== CD151 Tetraspanin, Gallus gallus ==

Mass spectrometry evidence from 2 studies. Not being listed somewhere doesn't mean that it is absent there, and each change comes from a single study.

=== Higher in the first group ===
chondrogenic micromass cultures from chicken embryonic limb bud chondroprogenitor cells | day 15 vs day 1 of chondrogenic culture | 7.7x (n=3)
chondrogenic micromass cultures from chicken embryonic limb bud chondroprogenitor cells | day 6 vs day 1 of chondrogenic culture | 3.5x (n=3)

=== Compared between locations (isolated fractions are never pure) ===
Gallus gallus embryo cells | migrasomes (collagen) vs cell body | 3.2x higher (n=3)
Gallus gallus embryo cells | migrasomes (trypsin) vs cell body | 3.3x higher (n=2)